# Translation elongation factor EF1B beta/delta subunit guanine nucleotide exchange domain-containing protein (LOC100816855), Glycine max [I1M786]

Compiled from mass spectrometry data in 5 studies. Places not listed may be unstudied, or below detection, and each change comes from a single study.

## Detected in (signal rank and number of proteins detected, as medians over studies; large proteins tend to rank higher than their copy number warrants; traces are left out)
* alternative protein food | #160 of 4300 (1 study)
* tofu | #100 of 1300 (1 study)
* tempeh (microbial community with Glycine max) | #110 of 1100 (1 study)
* miso (microbial community with Glycine max) | #290 of 1200 (1 study)
* leaf | #830 of 4000 (2 studies, 470 to 1200)
* leaf (Glycine max with Tetranychus urticae) | #430 of 840 (1 study)
* radicle | #2000 of 3100 (1 study)